Mus musculus Mylk Myosin light chain kinase, smooth muscle (entries 1 to 158 of 316)

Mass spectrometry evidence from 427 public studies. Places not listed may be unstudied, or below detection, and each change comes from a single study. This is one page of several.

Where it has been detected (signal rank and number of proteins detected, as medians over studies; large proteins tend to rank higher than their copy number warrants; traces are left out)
cecum	no. 35 of 4200 (1 study)
intestinal smooth muscle	no. 21 of 960 (1 study)
intestine	no. 64 of 6000 (4 studies, 52 to 300)
ileum (Mus musculus with Schistosoma mansoni)	no. 28 of 1100 (1 study)
glomeruli	no. 97 of 9700 (1 study)
stomach	no. 87 of 7700 (3 studies, 73 to 130)
mesangial cells	no. 59 of 3500 (1 study)
large intestine	no. 87 of 7300 (1 study)
aortic root	no. 55 of 2400 (1 study)
jejunum	no. 76 of 4500 (4 studies, 28 to 270)
thoracic aorta	no. 76 of 4400 (2 studies, 58 to 94)
small intestine	no. 90 of 5200 (3 studies, 53 to 130)
colon	no. 74 of 3300 (12 studies, middle half 46 to 98)
middle cerebral artery	no. 49 of 1100 (1 study)
ileum	no. 60 of 1600 (3 studies, 29 to 340)
kidney glomerulus	no. 140 of 8800 (1 study)
aorta	no. 81 of 2800 (6 studies, 35 to 170)
aortic arch	no. 73 of 1700 (3 studies, 45 to 98)
superior mesenteric artery	no. 100 of 2400 (1 study)
forebrain	no. 200 of 7600 (1 study)
circle of Willis	no. 160 of 4000 (1 study)
ovary	no. 240 of 6900 (2 studies, 210 to 270)
glomerulus	no. 190 of 4200 (5 studies, 130 to 730)
back skin dermis	no. 140 of 1900 (1 study)
colon (Mus musculus with Citrobacter rodentium)	no. 220 of 4700 (1 study)
lung fibroblasts	no. 280 of 7100 (1 study)
small mesenteric artery	no. 110 of 1100 (1 study)
seminal vesicle	no. 83 of 560 (1 study)
distal colon	no. 300 of 6000 (1 study)
lung	no. 280 of 5000 (21 studies, middle half 160 to 440)
sublingual gland	no. 270 of 3900 (1 study)
alveolar type 2 cells	no. 270 of 3700 (1 study)
carotid artery	no. 78 of 300 (1 study)
spleen	no. 390 of 6600 (11 studies, middle half 270 to 700)
proximal colon	no. 380 of 5900 (1 study)
cecal submucosal edema	no. 280 of 2100 (1 study)
MH22a cells	no. 550 of 6300 (1 study)
gastric epithelial cells	no. 460 of 4400 (1 study)
intestinal crypts	no. 450 of 3800 (2 studies, 160 to 730)
colon epithelium (Mus musculus with Citrobacter rodentium)	no. 590 of 6300 (1 study)
kidney (Mus musculus with Mouse kidney parvovirus)	no. 350 of 2100 (1 study)
prostate	no. 450 of 3100 (2 studies, 440 to 460)
calvaria	no. 550 of 4600 (1 study)
forearm bone	no. 670 of 6400 (1 study)
cortical astrocytes	no. 710 of 6500 (1 study)
lung neutrophils	no. 550 of 3800 (1 study)
visceral adipose tissue	no. 720 of 6300 (2 studies, 700 to 750)
efferent mesenteric lymph	no. 170 of 350 (1 study)
pelvis	no. 730 of 6100 (1 study)
submandibular gland	no. 590 of 3900 (1 study)
glomerular endothelial cells	no. 610 of 4000 (1 study)
subcutaneous adipose tissue	no. 760 of 6200 (2 studies, 460 to 1100)
epididymal white adipose tissue	no. 680 of 4800 (5 studies, 29 to 1800)
colon epithelial cells	no. 770 of 5800 (4 studies, 360 to 1300)
femur	no. 800 of 6200 (1 study)
abscess interface (Mus musculus with Staphylococcus aureus)	no. 490 of 2200 (1 study)
kidney	no. 740 of 4800 (26 studies, middle half 460 to 930)
muscle	no. 660 of 3500 (2 studies, 250 to 1100)
diaphragm	no. 890 of 6100 (1 study)
flexor digitorum brevis muscle	no. 470 of 1700 (1 study)
adipose tissue	no. 930 of 6500 (1 study)
lung tumor	no. 850 of 5000 (2 studies, 320 to 1400)
heart left ventricle	no. 830 of 4700 (2 studies, 500 to 1200)
saliva	no. 660 of 2700 (1 study)
brain endothelial cells	no. 790 of 3700 (6 studies, 280 to 1200)
urine	no. 330 of 640 (3 studies, 290 to 360)
gonadal adipose tissue	no. 1100 of 6400 (1 study)
testis	no. 980 of 5200 (9 studies, middle half 840 to 1400)
bEnd.3 cells	no. 1000 of 5300 (2 studies, 950 to 1100)
ear dermis	no. 630 of 2000 (1 study)
lung endothelial cells	no. 430 of 900 (1 study)
skeletal muscle endothelial cells	no. 410 of 810 (1 study)
bone marrow	no. 1300 of 7600 (2 studies, 950 to 1600)
podocytes	no. 1100 of 5500 (2 studies, 63 to 2100)
paw skin	no. 1200 of 6900 (2 studies)
mammary xenograft tumor (Homo sapiens with Mus musculus)	no. 1300 of 8100 (1 study)
rectus femoris muscle	no. 820 of 2700 (1 study)
heart endothelial cells	no. 470 of 820 (1 study)
soleus muscle	no. 1100 of 4200 (7 studies, 420 to 1800)
subcutaneous white adipose tissue	no. 1300 of 6100 (3 studies, 1000 to 1700)
right atrium	no. 1200 of 5500 (2 studies, 770 to 1700)
pancreas	no. 1400 of 7000 (3 studies, 700 to 3600)
cerebrospinal fluid	no. 890 of 2800 (1 study)
kidney cortex	no. 710 of 1700 (2 studies, 400 to 1000)
gastrocnemius muscle	no. 950 of 3100 (6 studies, 700 to 2000)
tendon	no. 950 of 3000 (2 studies, 830 to 1100)
right ventricle	no. 1200 of 4900 (3 studies, 960 to 1800)
midbrain	no. 1200 of 5100 (1 study)
kidney tubules	no. 1400 of 6100 (2 studies)
small intestine epithelium	no. 1200 of 4200 (2 studies, 790 to 1500)
kidney abscess (Mus musculus with Staphylococcus aureus)	no. 830 of 2100 (1 study)
cancer-associated fibroblasts	no. 1400 of 5500 (1 study)
colon enterocytes	no. 720 of 1500 (1 study)
colon absorptive progenitor cells	no. 760 of 1600 (1 study)
triceps brachii muscle	no. 840 of 2000 (1 study)
left atrium	no. 1400 of 5300 (2 studies, 1200 to 1600)
lens fiber cells	no. 940 of 2300 (1 study)
hippocampal CA pyramidal cell layer	no. 1200 of 3800 (1 study)
spermatogonia	no. 1700 of 7300 (1 study)
brown adipose tissue	no. 1400 of 4600 (9 studies, middle half 1000 to 1800)
intestinal crypt (Paneth cell-enriched)	no. 640 of 1000 (1 study)
colonic mucus	no. 810 of 1500 (1 study)
colon secretory progenitor cells	no. 700 of 1100 (1 study)
skin	no. 1100 of 2700 (3 studies, 460 to 1100)
type II pneumocytes	no. 860 of 1600 (1 study)
left ventricle	no. 1500 of 4800 (5 studies, 880 to 2000)
dentate gyrus granule cell layer	no. 1300 of 3700 (1 study)
hepatocytes	no. 1800 of 6600 (3 studies, 1200 to 1900)
heart	no. 1400 of 4200 (27 studies, middle half 1200 to 1700)
retina	no. 1600 of 5400 (6 studies, 1100 to 3000)
sperm	no. 1500 of 4200 (3 studies, 570 to 1500)
skeletal muscle	no. 1400 of 3600 (11 studies, middle half 890 to 1600)
extensor digitorum longus muscle	no. 1300 of 3400 (2 studies, 840 to 1900)
ML-1 cells	no. 2000 of 7100 (1 study)
liver	no. 1700 of 5100 (76 studies, middle half 1200 to 2200)
forepaw	no. 1500 of 3500 (1 study)
thymus	no. 2200 of 7900 (2 studies, 1600 to 2900)
quadriceps muscle	no. 1400 of 3100 (3 studies, 1100 to 2000)
neuroblastoma tumor	no. 2300 of 8200 (2 studies, 2100 to 2600)
sciatic nerve	no. 2100 of 6700 (4 studies, 1200 to 2400)
intestinal epithelial cells	no. 2200 of 7300 (1 study)
neural retina	no. 2000 of 6200 (2 studies, 2000 to 2100)
J774A.1 cells	no. 2000 of 5900 (1 study)
RAW264.7 cells	no. 2100 of 6200 (1 study)
back skin	no. 1600 of 3600 (1 study)
cerebral microvessels	no. 1300 of 2300 (1 study)
pulmonary artery smooth muscle cells	no. 1300 of 2200 (1 study)
muscle-tendon junction	no. 1600 of 3400 (1 study)
kidney medullary cells	no. 1800 of 4200 (1 study)
tibialis anterior muscle	no. 1200 of 2000 (3 studies, 610 to 1800)
microglia	no. 2200 of 6100 (6 studies, 1100 to 3200)
heart infarct border zone	no. 1500 of 2900 (1 study)
cortical GFP-negative cells	no. 1900 of 4700 (1 study)
striatum	no. 2400 of 7200 (4 studies, 2000 to 4700)
tenocytes	no. 2300 of 6200 (1 study)
bone marrow-derived macrophages	no. 2400 of 6400 (2 studies, 1500 to 3300)
pericytes	no. 2100 of 5000 (1 study)
C2C12 myotubes	no. 1800 of 3600 (1 study)
pancreatic islets	no. 2600 of 7000 (2 studies, 1300 to 3900)
head	no. 2300 of 5800 (1 study)
thalamus	no. 2900 of 8800 (1 study)
brain	no. 2400 of 6000 (22 studies, middle half 1900 to 3600)
nucleus pulposus	no. 2000 of 4300 (1 study)
cortex	no. 2600 of 6700 (1 study)
hippocampus	no. 2400 of 5400 (16 studies, middle half 1800 to 3100)
mIMCD3 cells	no. 2400 of 5400 (1 study)
frontal cortex	no. 2400 of 5400 (2 studies, 2000 to 2700)
pancreatic cancer cells	no. 2700 of 7100 (1 study)
cardiac outflow tract	no. 2600 of 6200 (1 study)
immortalized bone marrow-derived macrophages	no. 2600 of 5400 (2 studies, 2400 to 2800)
iKras PDAC cells	no. 2500 of 5100 (1 study)
embryonic fibroblasts	no. 2900 of 6500 (8 studies, middle half 2500 to 4300)
Ba/F3 cells	no. 2600 of 5300 (2 studies, 2500 to 2700)
dorsal root ganglion	no. 3200 of 7900 (3 studies, 2200 to 3600)
cerebellum	no. 3000 of 6700 (4 studies, 1200 to 4700)
gonadal white adipocytes	no. 3200 of 7600 (1 study)
AML12 cells	no. 2700 of 5600 (2 studies, 2400 to 3000)
cardiomyocytes	no. 2300 of 3900 (2 studies, 940 to 3700)